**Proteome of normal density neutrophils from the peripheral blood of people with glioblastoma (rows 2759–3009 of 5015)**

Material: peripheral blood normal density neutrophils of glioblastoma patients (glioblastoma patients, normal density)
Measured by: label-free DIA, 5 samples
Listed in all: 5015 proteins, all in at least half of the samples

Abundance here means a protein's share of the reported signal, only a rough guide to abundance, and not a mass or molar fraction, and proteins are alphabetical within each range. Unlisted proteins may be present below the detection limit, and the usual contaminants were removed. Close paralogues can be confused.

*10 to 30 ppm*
{"gene_name": "AAAS", "description": "Aladin"}
{"gene_name": "AAGAB", "description": "Alpha- and gamma-adaptin-binding protein p34"}
{"gene_name": "ACACA", "description": "Acetyl-CoA carboxylase 1"}
{"gene_name": "ACOT11", "description": "Acyl-coenzyme A thioesterase 11"}
{"gene_name": "ACOT2", "description": "Acyl-coenzyme A thioesterase 2, mitochondrial"}
{"gene_name": "ACYP1", "description": "Acylphosphatase-1"}
{"gene_name": "ADAM19", "description": "Disintegrin and metalloproteinase domain-containing protein 19"}
{"gene_name": "ADRM1", "description": "Proteasomal ubiquitin receptor ADRM1"}
{"gene_name": "AKT2", "description": "RAC-beta serine/threonine-protein kinase"}
{"gene_name": "ALG2", "description": "Alpha-1,3/1,6-mannosyltransferase ALG2"}
{"gene_name": "ANKRD22", "description": "Ankyrin repeat domain-containing protein 22"}
{"gene_name": "ANKZF1", "description": "tRNA endonuclease ANKZF1"}
{"gene_name": "AOC1", "description": "Diamine oxidase [copper-containing]"}
{"gene_name": "APCS", "description": "Serum amyloid P-component"}
{"gene_name": "APP", "description": "Amyloid-beta precursor protein"}
{"gene_name": "ARB2A", "description": "Cotranscriptional regulator ARB2A"}
{"gene_name": "ARID4A", "description": "AT-rich interactive domain-containing protein 4A"}
{"gene_name": "ARL6IP6", "description": "ADP-ribosylation factor-like protein 6-interacting protein 6"}
{"gene_name": "ARMH3", "description": "Armadillo-like helical domain-containing protein 3"}
{"gene_name": "ATAD2B", "description": "ATPase family AAA domain-containing protein 2B"}
{"gene_name": "ATG4B", "description": "Cysteine protease ATG4B"}
{"gene_name": "ATG5", "description": "Autophagy protein 5"}
{"gene_name": "ATP5IF1", "description": "ATPase inhibitor, mitochondrial"}
{"gene_name": "B3GNT8", "description": "UDP-GlcNAc:betaGal beta-1,3-N-acetylglucosaminyltransferase 8"}
{"gene_name": "BCAT2", "description": "Branched-chain-amino-acid aminotransferase, mitochondrial"}
{"gene_name": "BCR", "description": "Breakpoint cluster region protein"}
{"gene_name": "BORCS6", "description": "BLOC-1-related complex subunit 6"}
{"gene_name": "BPTF", "description": "Nucleosome-remodeling factor subunit BPTF"}
{"gene_name": "BRD3", "description": "Bromodomain-containing protein 3"}
{"gene_name": "BTD", "description": "Biotinidase"}
{"gene_name": "C4A", "description": "Complement C4-A"}
{"gene_name": "CASP6", "description": "Caspase-6"}
{"gene_name": "CCDC91", "description": "Coiled-coil domain-containing protein 91"}
{"gene_name": "CD14", "description": "Monocyte differentiation antigen CD14"}
{"gene_name": "CD300LF", "description": "CMRF35-like molecule 1"}
{"gene_name": "CDC73", "description": "Parafibromin"}
{"gene_name": "CEBPE", "description": "CCAAT/enhancer-binding protein epsilon"}
{"gene_name": "CFB", "description": "Complement factor B"}
{"gene_name": "CFH", "description": "Complement factor H"}
{"gene_name": "CGGBP1", "description": "CGG triplet repeat-binding protein 1"}
{"gene_name": "CIAO2A", "description": "Cytosolic iron-sulfur assembly component 2A"}
{"gene_name": "CLEC4A", "description": "C-type lectin domain family 4 member A"}
{"gene_name": "CLEC4E", "description": "C-type lectin domain family 4 member E"}
{"gene_name": "CLPTM1", "description": "Putative lipid scramblase CLPTM1"}
{"gene_name": "CNOT10", "description": "CCR4-NOT transcription complex subunit 10"}
{"gene_name": "COMMD3", "description": "COMM domain-containing protein 3"}
{"gene_name": "COMMD9", "description": "COMM domain-containing protein 9"}
{"gene_name": "COPS7B", "description": "COP9 signalosome complex subunit 7b"}
{"gene_name": "COX7A2", "description": "Cytochrome c oxidase subunit 7A2, mitochondrial"}
{"gene_name": "CRBN", "description": "Protein cereblon"}
{"gene_name": "CREB1", "description": "Cyclic AMP-responsive element-binding protein 1"}
{"gene_name": "CRNKL1", "description": "Crooked neck-like protein 1"}
{"gene_name": "CSF2RA", "description": "Granulocyte-macrophage colony-stimulating factor receptor subunit alpha"}
{"gene_name": "CSNK1A1", "description": "Casein kinase I isoform alpha"}
{"gene_name": "CSTF3", "description": "Cleavage stimulation factor subunit 3"}
{"gene_name": "CYB5B", "description": "Cytochrome b5 type B"}
{"gene_name": "CYBRD1", "description": "Plasma membrane ascorbate-dependent reductase CYBRD1"}
{"gene_name": "DBI", "description": "Acyl-CoA-binding protein"}
{"gene_name": "DCTN6", "description": "Dynactin subunit 6"}
{"gene_name": "DDRGK1", "description": "DDRGK domain-containing protein 1"}
{"gene_name": "DNPH1", "description": "5-hydroxymethyl-dUMP N-hydrolase"}
{"gene_name": "DPY19L3", "description": "Protein C-mannosyl-transferase DPY19L3"}
{"gene_name": "DTX3L", "description": "E3 ubiquitin-protein ligase DTX3L"}
{"gene_name": "DYNLT1", "description": "Dynein light chain Tctex-type 1"}
{"gene_name": "EBP", "description": "3-beta-hydroxysteroid-Delta(8),Delta(7)-isomerase"}
{"gene_name": "EED", "description": "Polycomb protein EED"}
{"gene_name": "EGLN1", "description": "Egl nine homolog 1"}
{"gene_name": "EIF2B3", "description": "Translation initiation factor eIF2B subunit gamma"}
{"gene_name": "EIF2B5", "description": "Translation initiation factor eIF2B subunit epsilon"}
{"gene_name": "EIF3F", "description": "Eukaryotic translation initiation factor 3 subunit F"}
{"gene_name": "ELAPOR1", "description": "Endosome/lysosome-associated apoptosis and autophagy regulator 1"}
{"gene_name": "EMC3", "description": "ER membrane protein complex subunit 3"}
{"gene_name": "ERH", "description": "Enhancer of rudimentary homolog"}
{"gene_name": "EXOSC2", "description": "Exosome complex component RRP4"}
{"gene_name": "FAM91A1", "description": "Protein FAM91A1"}
{"gene_name": "FGB", "description": "Fibrinogen beta chain"}
{"gene_name": "FMR1", "description": "Fragile X messenger ribonucleoprotein 1"}
{"gene_name": "GAS7", "description": "Growth arrest-specific protein 7"}
{"gene_name": "GATD1", "description": "Glutamine amidotransferase-like class 1 domain-containing protein 1"}
{"gene_name": "GBP1", "description": "Guanylate-binding protein 1"}
{"gene_name": "GK", "description": "Glycerol kinase"}
{"gene_name": "GPR84", "description": "G-protein coupled receptor 84"}
{"gene_name": "GRAMD1A", "description": "Protein Aster-A"}
{"gene_name": "GRAMD4", "description": "GRAM domain-containing protein 4"}
{"gene_name": "GSTM2", "description": "Glutathione S-transferase Mu 2"}
{"gene_name": "GTF3C1", "description": "General transcription factor 3C polypeptide 1"}
{"gene_name": "HDAC2", "description": "Histone deacetylase 2"}
{"gene_name": "HDAC3", "description": "Histone deacetylase 3"}
{"gene_name": "HDHD5", "description": "Haloacid dehalogenase-like hydrolase domain-containing 5"}
{"gene_name": "HECTD1", "description": "E3 ubiquitin-protein ligase HECTD1"}
{"gene_name": "HIBCH", "description": "3-hydroxyisobutyryl-CoA hydrolase, mitochondrial"}
{"gene_name": "HIF1AN", "description": "Hypoxia-inducible factor 1-alpha inhibitor"}
{"gene_name": "HINT3", "description": "Adenosine 5'-monophosphoramidase HINT3"}
{"gene_name": "HLA-F", "description": "HLA class I histocompatibility antigen, alpha chain F"}
{"gene_name": "HTRA2", "description": "Serine protease HTRA2, mitochondrial"}
{"gene_name": "IFIT1", "description": "Antiviral innate immune response effector IFIT1"}
{"gene_name": "IFIT3", "description": "Interferon-induced protein with tetratricopeptide repeats 3"}
{"gene_name": "IFT25", "description": "Intraflagellar transport protein 25 homolog"}
{"gene_name": "IGF1R", "description": "Insulin-like growth factor 1 receptor"}
{"gene_name": "IK", "description": "Protein Red"}
{"gene_name": "INHBA", "description": "Inhibin beta A chain"}
{"gene_name": "ISG20", "description": "Interferon-stimulated gene 20 kDa protein"}
{"gene_name": "IWS1", "description": "Protein IWS1 homolog"}
{"gene_name": "KIAA0930", "description": "Uncharacterized protein KIAA0930"}
{"gene_name": "LACTB2", "description": "Endoribonuclease LACTB2"}
{"gene_name": "LANCL2", "description": "LanC-like protein 2"}
{"gene_name": "LARP1", "description": "La-related protein 1"}
{"gene_name": "LEMD2", "description": "LEM domain-containing protein 2"}
{"gene_name": "LGALSL", "description": "Galectin-related protein"}
{"gene_name": "LIMK2", "description": "LIM domain kinase 2"}
{"gene_name": "LITAF", "description": "Lipopolysaccharide-induced tumor necrosis factor-alpha factor"}
{"gene_name": "LMTK2", "description": "Serine/threonine-protein kinase LMTK2"}
{"gene_name": "LRPAP1", "description": "Alpha-2-macroglobulin receptor-associated protein"}
{"gene_name": "LRRC40", "description": "Leucine-rich repeat-containing protein 40"}
{"gene_name": "LSS", "description": "Lanosterol synthase"}
{"gene_name": "LUC7L3", "description": "Luc7-like protein 3"}
{"gene_name": "LYPLA2", "description": "Acyl-protein thioesterase 2"}
{"gene_name": "LYPLAL1", "description": "Lysophospholipase-like protein 1"}
{"gene_name": "MAFG", "description": "Transcription factor MafG"}
{"gene_name": "MAP4K2", "description": "Mitogen-activated protein kinase kinase kinase kinase 2"}
{"gene_name": "MAP7D1", "description": "MAP7 domain-containing protein 1"}
{"gene_name": "MAPK13", "description": "Mitogen-activated protein kinase 13"}
{"gene_name": "MCCC1", "description": "Methylcrotonoyl-CoA carboxylase subunit alpha, mitochondrial"}
{"gene_name": "MGAT5", "description": "Alpha-1,6-mannosylglycoprotein 6-beta-N-acetylglucosaminyltransferase A"}
{"gene_name": "MINDY1", "description": "Ubiquitin carboxyl-terminal hydrolase MINDY-1"}
{"gene_name": "MIOS", "description": "GATOR2 complex protein MIOS"}
{"gene_name": "MOB2", "description": "MOB kinase activator 2"}
{"gene_name": "MSH2", "description": "DNA mismatch repair protein Msh2"}
{"gene_name": "MSRB1", "description": "Methionine-R-sulfoxide reductase B1"}
{"gene_name": "MTM1", "description": "Myotubularin"}
{"gene_name": "MTMR14", "description": "Phosphatidylinositol-3,5-bisphosphate 3-phosphatase MTMR14"}
{"gene_name": "MYD88", "description": "Myeloid differentiation primary response protein MyD88"}
{"gene_name": "MYO1E", "description": "Unconventional myosin-Ie"}
{"gene_name": "NAT1", "description": "Arylamine N-acetyltransferase 1"}
{"gene_name": "NCAPG", "description": "Condensin complex subunit 3"}
{"gene_name": "NCOA5", "description": "Nuclear receptor coactivator 5"}
{"gene_name": "NDUFA8", "description": "NADH dehydrogenase [ubiquinone] 1 alpha subcomplex subunit 8"}
{"gene_name": "NDUFB5", "description": "NADH dehydrogenase [ubiquinone] 1 beta subcomplex subunit 5, mitochondrial"}
{"gene_name": "NELFCD", "description": "Negative elongation factor C/D"}
{"gene_name": "NFAM1", "description": "NFAT activation molecule 1"}
{"gene_name": "NHSL2", "description": "NHS-like protein 2"}
{"gene_name": "NNMT", "description": "Nicotinamide N-methyltransferase"}
{"gene_name": "NPTN", "description": "Neuroplastin"}
{"gene_name": "NUBP1", "description": "Cytosolic Fe-S cluster assembly factor NUBP1"}
{"gene_name": "NUP43", "description": "Nucleoporin Nup43"}
{"gene_name": "P2RY13", "description": "P2Y purinoceptor 13"}
{"gene_name": "PAIP1", "description": "Polyadenylate-binding protein-interacting protein 1"}
{"gene_name": "PANK4", "description": "4'-phosphopantetheine phosphatase"}
{"gene_name": "PARP14", "description": "Protein mono-ADP-ribosyltransferase PARP14"}
{"gene_name": "PBDC1", "description": "Protein PBDC1"}
{"gene_name": "PCBD2", "description": "Pterin-4-alpha-carbinolamine dehydratase 2"}
{"gene_name": "PDPR", "description": "Pyruvate dehydrogenase phosphatase regulatory subunit, mitochondrial"}
{"gene_name": "PDXP", "description": "Chronophin"}
{"gene_name": "PFDN5", "description": "Prefoldin subunit 5"}
{"gene_name": "PGM3", "description": "Phosphoacetylglucosamine mutase"}
{"gene_name": "PHF5A", "description": "PHD finger-like domain-containing protein 5A"}
{"gene_name": "PIGK", "description": "GPI-anchor transamidase"}
{"gene_name": "PIK3CB", "description": "Phosphatidylinositol 4,5-bisphosphate 3-kinase catalytic subunit beta isoform"}
{"gene_name": "PIKFYVE", "description": "1-phosphatidylinositol 3-phosphate 5-kinase"}
{"gene_name": "PIP4K2C", "description": "Phosphatidylinositol 5-phosphate 4-kinase type-2 gamma"}
{"gene_name": "PITRM1", "description": "Presequence protease, mitochondrial"}
{"gene_name": "PLBD2", "description": "Putative phospholipase B-like 2"}
{"gene_name": "PLD3", "description": "5'-3' exonuclease PLD3"}
{"gene_name": "POLR2E", "description": "DNA-directed RNA polymerases I, II, and III subunit RPABC1"}
{"gene_name": "PPAT", "description": "Amidophosphoribosyltransferase"}
{"gene_name": "PPIH", "description": "Peptidyl-prolyl cis-trans isomerase H"}
{"gene_name": "PPM1G", "description": "Protein phosphatase 1G"}
{"gene_name": "PPM1H", "description": "Protein phosphatase 1H"}
{"gene_name": "PPP1R8", "description": "Nuclear inhibitor of protein phosphatase 1"}
{"gene_name": "PPP1R9B", "description": "Neurabin-2"}
{"gene_name": "PPP2R5E", "description": "Serine/threonine-protein phosphatase 2A 56 kDa regulatory subunit epsilon isoform"}
{"gene_name": "PPP3CB", "description": "Serine/threonine-protein phosphatase 2B catalytic subunit beta isoform"}
{"gene_name": "PPP4R3A", "description": "Serine/threonine-protein phosphatase 4 regulatory subunit 3A"}
{"gene_name": "PSEN1", "description": "Presenilin-1"}
{"gene_name": "PSME3", "description": "Proteasome activator complex subunit 3"}
{"gene_name": "PTEN", "description": "Phosphatidylinositol 3,4,5-trisphosphate 3-phosphatase and dual-specificity protein phosphatase PTEN"}
{"gene_name": "PTER", "description": "N-acetyltaurine hydrolase"}
{"gene_name": "PTPN9", "description": "Tyrosine-protein phosphatase non-receptor type 9"}
{"gene_name": "PTPRA", "description": "Receptor-type tyrosine-protein phosphatase alpha"}
{"gene_name": "RAB33A", "description": "Ras-related protein Rab-33A"}
{"gene_name": "RAD23A", "description": "UV excision repair protein RAD23 homolog A"}
{"gene_name": "RBBP5", "description": "Retinoblastoma-binding protein 5"}
{"gene_name": "RBM17", "description": "Splicing factor 45"}
{"gene_name": "REPS1", "description": "RalBP1-associated Eps domain-containing protein 1"}
{"gene_name": "RGS18", "description": "Regulator of G-protein signaling 18"}
{"gene_name": "RIPK3", "description": "Receptor-interacting serine/threonine-protein kinase 3"}
{"gene_name": "RNASEH2C", "description": "Ribonuclease H2 subunit C"}
{"gene_name": "RPE", "description": "Ribulose-phosphate 3-epimerase"}
{"gene_name": "RPS29", "description": "Small ribosomal subunit protein uS14"}
{"gene_name": "RTF1", "description": "RNA polymerase-associated protein RTF1 homolog"}
{"gene_name": "RUSF1", "description": "RUS family member 1"}
{"gene_name": "S1PR4", "description": "Sphingosine 1-phosphate receptor 4"}
{"gene_name": "SCAF4", "description": "SR-related and CTD-associated factor 4"}
{"gene_name": "SEC24D", "description": "Protein transport protein Sec24D"}
{"gene_name": "SF3A2", "description": "Splicing factor 3A subunit 2"}
{"gene_name": "SH2D3C", "description": "SH2 domain-containing protein 3C"}
{"gene_name": "SHPK", "description": "Sedoheptulokinase"}
{"gene_name": "SLC25A1", "description": "Tricarboxylate transport protein, mitochondrial"}
{"gene_name": "SMARCB1", "description": "SWI/SNF-related matrix-associated actin-dependent regulator of chromatin subfamily B member 1"}
{"gene_name": "SMPD4", "description": "Sphingomyelin phosphodiesterase 4"}
{"gene_name": "SNX15", "description": "Sorting nexin-15"}
{"gene_name": "SRM", "description": "Spermidine synthase"}
{"gene_name": "SRRM1", "description": "Serine/arginine repetitive matrix protein 1"}
{"gene_name": "SRRM2", "description": "Serine/arginine repetitive matrix protein 2"}
{"gene_name": "STAM", "description": "Signal transducing adapter molecule 1"}
{"gene_name": "STAMBP", "description": "STAM-binding protein"}
{"gene_name": "STRN3", "description": "Striatin-3"}
{"gene_name": "SYVN1", "description": "E3 ubiquitin-protein ligase synoviolin"}
{"gene_name": "TAOK2", "description": "Serine/threonine-protein kinase TAO2"}
{"gene_name": "TARM1", "description": "T-cell-interacting, activating receptor on myeloid cells protein 1"}
{"gene_name": "TBC1D24", "description": "TBC1 domain family member 24"}
{"gene_name": "TBCC", "description": "Tubulin-specific chaperone C"}
{"gene_name": "TBCE", "description": "Tubulin-specific chaperone E"}
{"gene_name": "TBL1X", "description": "F-box-like/WD repeat-containing protein TBL1X"}
{"gene_name": "TBL2", "description": "Transducin beta-like protein 2"}
{"gene_name": "TDRD7", "description": "Tudor domain-containing protein 7"}
{"gene_name": "TERF2", "description": "Telomeric repeat-binding factor 2"}
{"gene_name": "TIA1", "description": "Cytotoxic granule associated RNA binding protein TIA1"}
{"gene_name": "TMED3", "description": "Transmembrane emp24 domain-containing protein 3"}
{"gene_name": "TMEM179B", "description": "Transmembrane protein 179B"}
{"gene_name": "TNIP2", "description": "TNFAIP3-interacting protein 2"}
{"gene_name": "TNPO2", "description": "Transportin-2"}
{"gene_name": "TOMM70", "description": "Mitochondrial import receptor subunit TOM70"}
{"gene_name": "TRADD", "description": "Tumor necrosis factor receptor type 1-associated DEATH domain protein"}
{"gene_name": "TRANK1", "description": "TPR and ankyrin repeat-containing protein 1"}
{"gene_name": "TREM1", "description": "Triggering receptor expressed on myeloid cells 1"}
{"gene_name": "TRIM4", "description": "E3 ubiquitin-protein ligase TRIM4"}
{"gene_name": "TRPV2", "description": "Transient receptor potential cation channel subfamily V member 2"}
{"gene_name": "TUBGCP2", "description": "Gamma-tubulin complex component 2"}
{"gene_name": "TUBGCP4", "description": "Gamma-tubulin complex component 4"}
{"gene_name": "UBE2H", "description": "Ubiquitin-conjugating enzyme E2 H"}
{"gene_name": "UBE2R2", "description": "Ubiquitin-conjugating enzyme E2 R2"}
{"gene_name": "UBE3A", "description": "Ubiquitin-protein ligase E3A"}
{"gene_name": "UBE4A", "description": "Ubiquitin conjugation factor E4 A"}
{"gene_name": "UBL5", "description": "Ubiquitin-like protein 5"}
{"gene_name": "UBR2", "description": "E3 ubiquitin-protein ligase UBR2"}
{"gene_name": "UBXN6", "description": "UBX domain-containing protein 6"}
{"gene_name": "UEVLD", "description": "Ubiquitin-conjugating enzyme E2 variant 3"}
{"gene_name": "UGCG", "description": "Ceramide glucosyltransferase"}
{"gene_name": "UNC119B", "description": "Protein unc-119 homolog B"}
{"gene_name": "UQCR10", "description": "Cytochrome b-c1 complex subunit 9"}
{"gene_name": "USP3", "description": "Ubiquitin carboxyl-terminal hydrolase 3"}
{"gene_name": "VSTM1", "description": "V-set and transmembrane domain-containing protein 1"}
{"gene_name": "VTI1B", "description": "Vesicle transport through interaction with t-SNAREs homolog 1B"}
{"gene_name": "WAPL", "description": "Wings apart-like protein homolog"}
{"gene_name": "WIPI1", "description": "WD repeat domain phosphoinositide-interacting protein 1"}
{"gene_name": "WIPI2", "description": "WD repeat domain phosphoinositide-interacting protein 2"}
{"gene_name": "XPO4", "description": "Exportin-4"}
{"gene_name": "ZC3H15", "description": "Zinc finger CCCH domain-containing protein 15"}
{"gene_name": "ZFR", "description": "Zinc finger RNA-binding protein"}
{"gene_name": "ZFYVE26", "description": "Zinc finger FYVE domain-containing protein 26"}